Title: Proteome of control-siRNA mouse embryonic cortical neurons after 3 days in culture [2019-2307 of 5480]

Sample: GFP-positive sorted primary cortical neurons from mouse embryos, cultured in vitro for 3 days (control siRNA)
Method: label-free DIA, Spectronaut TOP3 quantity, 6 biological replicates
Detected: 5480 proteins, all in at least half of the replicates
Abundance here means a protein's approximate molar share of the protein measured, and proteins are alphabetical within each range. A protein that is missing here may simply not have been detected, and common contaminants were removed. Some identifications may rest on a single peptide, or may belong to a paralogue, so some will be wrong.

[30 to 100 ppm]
Abcd3, ATP-binding cassette sub-family D member 3
Abi2, Abl interactor 2
Acp2, Lysosomal acid phosphatase
Adi1, Acireductone dioxygenase
Adissp, Adipose-secreted signaling protein
Afg3l2, Mitochondrial inner membrane m-AAA protease component AFG3L2
Agap3, Arf-GAP with GTPase, ANK repeat and PH domain-containing protein 3
Ago1, Protein argonaute-1
Ahdc1, Transcription factor Gibbin
Akap1, A-kinase anchor protein 1, mitochondrial
Akap9, A-kinase anchor protein 9
Akr1e2, 1,5-anhydro-D-fructose reductase
Aldh5a1, Succinate-semialdehyde dehydrogenase, mitochondrial
Aldh7a1, Alpha-aminoadipic semialdehyde dehydrogenase
Ankrd17, Ankyrin repeat domain-containing protein 17
Anxa6, Annexin A6
Ap1b1, AP-1 complex subunit beta-1
Arfgap3, ADP-ribosylation factor GTPase-activating protein 3
Armc8, Armadillo repeat-containing protein 8
Arrb1, Beta-arrestin-1
Arvcf, Splicing regulator ARVCF
Atl1, Atlastin-1
Atp13a1, Endoplasmic reticulum transmembrane helix translocase
Atp1b1, Sodium/potassium-transporting ATPase subunit beta-1
Babam1, BRISC and BRCA1-A complex member 1
Bcas2, Pre-mRNA-splicing factor SPF27
Bcl9l, B-cell CLL/lymphoma 9-like protein
Bloc1s2, Biogenesis of lysosome-related organelles complex 1 subunit 2
Blvra, Biliverdin reductase A
Bpnt2, Golgi-resident adenosine 3',5'-bisphosphate 3'-phosphatase
Bri3bp, BRI3-binding protein
Bud13, BUD13 homolog
Cadps, Calcium-dependent secretion activator 1
Cc2d1b, Coiled-coil and C2 domain-containing protein 1B
Ccdc50, Coiled-coil domain-containing protein 50
Ccnb1, G2/mitotic-specific cyclin-B1
Ccz1, Vacuolar fusion protein CCZ1 homolog
Cdc42, Cell division control protein 42 homolog
Cdc42bpb, Serine/threonine-protein kinase MRCK beta
Cdk2, Cyclin-dependent kinase 2
Celf4, CUGBP Elav-like family member 4
Chchd6, MICOS complex subunit Mic25
Chmp3, Charged multivesicular body protein 3
Cisd2, CDGSH iron-sulfur domain-containing protein 2
Clpx, ATP-dependent clpX-like chaperone, mitochondrial
Clvs1, Clavesin-1
Cnrip1, CB1 cannabinoid receptor-interacting protein 1
Col1a1, Collagen alpha-1(I) chain
Commd2, COMM domain-containing protein 2
Cpsf2, Cleavage and polyadenylation specificity factor subunit 2
Cpsf3, Cleavage and polyadenylation specificity factor subunit 3
Crnkl1, Crooked neck-like protein 1
Csnk1a1, Casein kinase I isoform alpha
Cstf1, Cleavage stimulation factor subunit 1
Ctcf, Transcriptional repressor CTCF
Ctdp1, RNA polymerase II subunit A C-terminal domain phosphatase
Ctsa, Lysosomal protective protein
Ctsl, Procathepsin L
Ctsz, Cathepsin Z
Cul4b, Cullin-4B
Cyria, CYFIP-related Rac1 interactor A
Cyrib, CYFIP-related Rac1 interactor B
Dcaf7, DDB1- and CUL4-associated factor 7
Dda1, DET1- and DDB1-associated protein 1
Dglucy, D-glutamate cyclase, mitochondrial
Dido1, Death-inducer obliterator 1
Dnaja3, DnaJ homolog subfamily A member 3, mitochondrial
Dnajc11, DnaJ homolog subfamily C member 11
Dnajc24, DnaJ homolog subfamily C member 24
Dnmt3a, DNA (cytosine-5)-methyltransferase 3A
Dynlt1, Dynein light chain Tctex-type 1
Ebna1bp2, Probable rRNA-processing protein EBP2
Ech1, Delta(3,5)-Delta(2,4)-dienoyl-CoA isomerase, mitochondrial
Ehmt2, Histone-lysine N-methyltransferase EHMT2
Eif1, Eukaryotic translation initiation factor 1
Eif4ebp1, Eukaryotic translation initiation factor 4E-binding protein 1
Eipr1, EARP and GARP complex-interacting protein 1
Enoph1, Enolase-phosphatase E1
Ensa, Alpha-endosulfine
Epb41l1, Band 4.1-like protein 1
Epn2, Epsin-2
Ergic3, Endoplasmic reticulum-Golgi intermediate compartment protein 3
Exog, Nuclease EXOG, mitochondrial
Exosc10, Exosome complex component 10
Exosc6, Exosome complex component MTR3
Fam114a2, Protein FAM114A2
Fam162a, Protein FAM162A
Fam169a, Soluble lamin-associated protein of 75 kDa
Fam76b, Protein FAM76B
Farp1, FERM, ARHGEF and pleckstrin domain-containing protein 1
Fdft1, Squalene synthase
Flnc, Filamin-C
Foxk2, Forkhead box protein K2
Fsd1, Fibronectin type III and SPRY domain-containing protein 1
Fto, Alpha-ketoglutarate-dependent dioxygenase FTO
Gadd45gip1, Large ribosomal subunit protein mL64
Galk1, Galactokinase
Gmppb, Mannose-1-phosphate guanylyltransferase catalytic subunit beta
Gna11, Guanine nucleotide-binding protein subunit alpha-11
Gnai3, Guanine nucleotide-binding protein G(i) subunit alpha-3
Gnl1, Guanine nucleotide-binding protein-like 1
Gnl3, Guanine nucleotide-binding protein-like 3
Gpx1, Glutathione peroxidase 1
Gripap1, GRIP1-associated protein 1
Gsdma, Gasdermin-A
Gsk3a, Glycogen synthase kinase-3 alpha
Gtf2b, Transcription initiation factor IIB
Guk1, Guanylate kinase
Hars2, Histidine--tRNA ligase, mitochondrial
Hccs, Holocytochrome c-type synthase
Hip1r, Huntingtin-interacting protein 1-related protein
Hmga2, High mobility group protein HMGI-C
Hmgn3, High mobility group nucleosome-binding domain-containing protein 3
Hmox2, Heme oxygenase 2
Hs1bp3, HCLS1-binding protein 3
Hspa14, Heat shock 70 kDa protein 14
Iah1, Isoamyl acetate-hydrolyzing esterase 1 homolog
Idh3g, Isocitrate dehydrogenase [NAD] subunit gamma 1, mitochondrial
Ipo4, Importin-4
Iqcb1, IQ calmodulin-binding motif-containing protein 1
Isoc1, Isochorismatase domain-containing protein 1
Jmjd1c, Probable JmjC domain-containing histone demethylation protein 2C
Khdc4, KH homology domain-containing protein 4
Kpna2, Importin subunit alpha-1
Kras, GTPase KRas
Lage3, EKC/KEOPS complex subunit Lage3
Lig3, DNA ligase 3
Lyrm4, LYR motif-containing protein 4
Magi1, Membrane-associated guanylate kinase, WW and PDZ domain-containing protein 1
Map1a, Microtubule-associated protein 1A
Map1s, Microtubule-associated protein 1S
Map2k2, Dual specificity mitogen-activated protein kinase kinase 2
Map2k4, Dual specificity mitogen-activated protein kinase kinase 4
Mapk10, Mitogen-activated protein kinase 10
Mapk7, Mitogen-activated protein kinase 7
Mapk8, Mitogen-activated protein kinase 8
Mark1, Serine/threonine-protein kinase MARK1
Mark3, MAP/microtubule affinity-regulating kinase 3
Mcmbp, Mini-chromosome maintenance complex-binding protein
Meaf6, Chromatin modification-related protein MEAF6
Med22, Mediator of RNA polymerase II transcription subunit 22
Micos13, MICOS complex subunit MIC13
Mlf2, Myeloid leukemia factor 2
Mocs2, Molybdopterin synthase sulfur carrier subunit
Morc2a, ATPase MORC2A
Mpc2, Mitochondrial pyruvate carrier 2
Mphosph6, M-phase phosphoprotein 6
Mrgbp, MRG/MORF4L-binding protein
Mrpl3, Large ribosomal subunit protein uL3m
Mrpl9, Large ribosomal subunit protein bL9m
Mrps2, Small ribosomal subunit protein uS2m
Mrps26, Small ribosomal subunit protein mS26
Mrps31, Small ribosomal subunit protein mS31
Mrps5, Small ribosomal subunit protein uS5m
Msra, Mitochondrial peptide methionine sulfoxide reductase
Mtcl2, Microtubule cross-linking factor 2
Mtfr1l, Mitochondrial fission regulator 1-like
Mtmr9, Myotubularin-related protein 9
Mtx2, Metaxin-2
Naa35, N-alpha-acetyltransferase 35, NatC auxiliary subunit
Nacad, NAC-alpha domain-containing protein 1
Napb, Beta-soluble NSF attachment protein
Ncapd2, Condensin complex subunit 1
Ncaph, Condensin complex subunit 2
Ncbp3, Nuclear cap-binding protein subunit 3
Ndufb6, NADH dehydrogenase [ubiquinone] 1 beta subcomplex subunit 6
Ndufb9, NADH dehydrogenase [ubiquinone] 1 beta subcomplex subunit 9
Nefm, Neurofilament medium polypeptide
Neurod2, Neurogenic differentiation factor 2
Nfyb, Nuclear transcription factor Y subunit beta
Nmt2, Glycylpeptide N-tetradecanoyltransferase 2
Noc3l, Nucleolar complex protein 3 homolog
Npm3, Nucleoplasmin-3
Nt5c3b, 7-methylguanosine phosphate-specific 5'-nucleotidase
Nudt16l1, Tudor-interacting repair regulator protein
Nudt2, Bis(5'-nucleosyl)-tetraphosphatase [asymmetrical]
Numbl, Numb-like protein
Nup210, Nuclear pore membrane glycoprotein 210
Nup35, Nucleoporin NUP35
Ogfr, Opioid growth factor receptor
Pak1ip1, p21-activated protein kinase-interacting protein 1
Pak3, Serine/threonine-protein kinase PAK 3
Papola, Poly(A) polymerase alpha
Parn, Poly(A)-specific ribonuclease PARN
Pbrm1, Protein polybromo-1
Pdcd10, Programmed cell death protein 10
Pdcl3, Phosducin-like protein 3
Pdlim1, PDZ and LIM domain protein 1
Phc2, Polyhomeotic-like protein 2
Phyhipl, Phytanoyl-CoA hydroxylase-interacting protein-like
Polr2l, DNA-directed RNA polymerases I, II, and III subunit RPABC5
Pphln1, Periphilin-1
Ppil2, RING-type E3 ubiquitin-protein ligase PPIL2
Ppm1e, Protein phosphatase 1E
Ppp1r21, Protein phosphatase 1 regulatory subunit 21
Ppp2r5c, Serine/threonine-protein phosphatase 2A 56 kDa regulatory subunit gamma isoform
Prkaa1, 5'-AMP-activated protein kinase catalytic subunit alpha-1
Prkra, Interferon-inducible double-stranded RNA-dependent protein kinase activator A
Prpf38b, Pre-mRNA-splicing factor 38B
Prrc1, Protein PRRC1
Prxl2a, Peroxiredoxin-like 2A
Ptpn1, Tyrosine-protein phosphatase non-receptor type 1
Q9CRC3, UPF0235 protein C15orf40 homolog
Rab31, Ras-related protein Rab-31
Rabif, Guanine nucleotide exchange factor MSS4
Rae1, mRNA export factor
Rala, Ras-related protein Ral-A
Ralgps2, Ras-specific guanine nucleotide-releasing factor RalGPS2
Rap1a, Ras-related protein Rap-1A
Rap1b, Ras-related protein Rap-1b
Rbbp5, Retinoblastoma-binding protein 5
Rbbp9, Serine hydrolase RBBP9
Rhoa, Transforming protein RhoA
Rida, 2-iminobutanoate/2-iminopropanoate deaminase
Rnf2, E3 ubiquitin-protein ligase RING2
Rpa3, Replication protein A 14 kDa subunit
Rprd1a, Regulation of nuclear pre-mRNA domain-containing protein 1A
Rrbp1, Ribosome-binding protein 1
RtcA, RNA 3'-terminal phosphate cyclase
Rwdd1, RWD domain-containing protein 1
Rwdd4, RWD domain-containing protein 4
Sar1b, Small COPII coat GTPase SAR1B
Sbds, Ribosome maturation protein SBDS
Sec11a, Signal peptidase complex catalytic subunit SEC11A
Sec13, Protein SEC13 homolog
Sec61a1, Protein transport protein Sec61 subunit alpha isoform 1
Senp3, Sentrin-specific protease 3
Septin6, Septin-6
Skic8, Superkiller complex protein 8
Smad4, Mothers against decapentaplegic homolog 4
Smap1, Stromal membrane-associated protein 1
Sncb, Beta-synuclein
Snx27, Sorting nexin-27
Spast, Spastin
Sqstm1, Sequestosome-1
Strip1, Striatin-interacting protein 1
Strn, Striatin
Stx1b, Syntaxin-1B
Stx8, Syntaxin-8
Sugp1, SURP and G-patch domain-containing protein 1
Supv3l1, ATP-dependent RNA helicase SUPV3L1, mitochondrial
Surf6, Surfeit locus protein 6
Syap1, Synapse-associated protein 1
Syn1, Synapsin-1
Syngr3, Synaptogyrin-3
Tacc2, Transforming acidic coiled-coil-containing protein 2
Tbc1d10a, TBC1 domain family member 10A
Tcf20, Transcription factor 20
Tdg, G/T mismatch-specific thymine DNA glycosylase
Tdrkh, Tudor and KH domain-containing protein
Terf2, Telomeric repeat-binding factor 2
Tfip11, Tuftelin-interacting protein 11
Thtpa, Thiamine-triphosphatase
Thyn1, Thymocyte nuclear protein 1
Tm9sf2, Transmembrane 9 superfamily member 2
Tm9sf4, Transmembrane 9 superfamily member 4
Tmem165, Putative divalent cation/proton antiporter TMEM165
Tmem33, Transmembrane protein 33
Tmx2, Thioredoxin-related transmembrane protein 2
Tnks1bp1, 182 kDa tankyrase-1-binding protein
Tnpo3, Transportin-3
Tomm20, Mitochondrial import receptor subunit TOM20 homolog
Tox4, TOX high mobility group box family member 4
Trim67, Tripartite motif-containing protein 67
Trmt112, Multifunctional methyltransferase subunit TRM112-like protein
Tsr2, Pre-rRNA-processing protein TSR2 homolog
Uba6, Ubiquitin-like modifier-activating enzyme 6
Ublcp1, Ubiquitin-like domain-containing CTD phosphatase 1
Ubqln4, Ubiquilin-4
Uqcr10, Cytochrome b-c1 complex subunit 9
Uqcrh, Cytochrome b-c1 complex subunit 6, mitochondrial
Vgll4, Transcription cofactor vestigial-like protein 4
Vma21, Vacuolar ATPase assembly integral membrane protein Vma21
Vps37b, Vacuolar protein sorting-associated protein 37B
Vps45, Vacuolar protein sorting-associated protein 45
Vps72, Vacuolar protein sorting-associated protein 72 homolog
Wdr18, WD repeat-containing protein 18
Wdr33, pre-mRNA 3' end processing protein WDR33
Wdr6, tRNA (34-2'-O)-methyltransferase regulator WDR6
Xab2, Pre-mRNA-splicing factor SYF1
Xpnpep3, Xaa-Pro aminopeptidase 3
Xpo7, Exportin-7
Ythdc1, YTH domain-containing protein 1
Yy1, Transcriptional repressor protein YY1
Zc3h11a, Zinc finger CCCH domain-containing protein 11A
Zc3h13, Zinc finger CCCH domain-containing protein 13
Zmpste24, CAAX prenyl protease 1 homolog
Znrd2, Protein ZNRD2
Zpr1, Zinc finger protein ZPR1